== Equus caballus TCAP (titin-cap) ==

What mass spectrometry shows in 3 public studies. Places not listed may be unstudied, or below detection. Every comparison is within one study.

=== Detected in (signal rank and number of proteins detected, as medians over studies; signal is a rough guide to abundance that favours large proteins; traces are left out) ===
* right ventricle; no. 980 of 4600 (1 study)
* right atrium; no. 1100 of 3900 (2 studies, 1000 to 1200)
* left atrium; no. 1100 of 3100 (3 studies, 1000 to 1100)
* left ventricle; no. 1300 of 3600 (2 studies, 1100 to 1400)